**CL 34:3_36:4**

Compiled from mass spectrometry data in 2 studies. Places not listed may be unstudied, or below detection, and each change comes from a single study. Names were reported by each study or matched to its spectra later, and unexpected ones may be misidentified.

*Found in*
- brain (Mus musculus) — 2 studies
- liver (Mus musculus) — 2 studies
- adrenal gland (Mus musculus) — 1 study
- brown adipose tissue (Mus musculus) — 1 study
- eye (Mus musculus) — 1 study
- kidney (Mus musculus) — 1 study
- skeletal muscle (Mus musculus) — 1 study
- small intestine (Mus musculus) — 1 study
- testis (Mus musculus) — 1 study